Cyp4x1 (Cytochrome P450 4X1), Mus musculus

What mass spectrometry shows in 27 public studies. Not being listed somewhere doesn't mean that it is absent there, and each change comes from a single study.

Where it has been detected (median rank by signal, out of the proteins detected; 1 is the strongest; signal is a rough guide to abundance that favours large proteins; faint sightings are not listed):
urine — no. 420 of 2000 (1 study)
cortex — no. 2600 of 6700 (1 study)
primary neurons — no. 3300 of 9200 (1 study)
cortical neurons — no. 3600 of 7700 (2 studies, 3100 to 4000)
hippocampus — no. 4200 of 7300 (5 studies, 2800 to 5400)
hippocampal neurons — no. 4300 of 8000 (1 study)
dorsal root ganglion — no. 4600 of 8800 (2 studies, 4200 to 4900)
hypothalamus — no. 4000 of 6300 (3 studies, 3600 to 4300)
brain — no. 4700 of 7600 (7 studies, 3000 to 6000)
thalamus — no. 5300 of 8800 (1 study)
cerebral cortex — no. 4800 of 7200 (3 studies, 3900 to 5200)
striatum — no. 5800 of 8800 (1 study)

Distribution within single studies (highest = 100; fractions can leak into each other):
liver 100, brain 35, kidney 13

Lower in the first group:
24 h urine collections from adult LRP2(fl/fl);apoE-Cre mice | proximal tubule megalin deletion vs Cre-negative control, before cardiac arrest and CPR | 5.4× (n=2)

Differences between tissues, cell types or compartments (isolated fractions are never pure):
Mus musculus | dorsal spinal cord vs dorsal root ganglia | 1.8× lower (n=6)
Mus musculus | liver vs brain | 2.9× higher (n=2)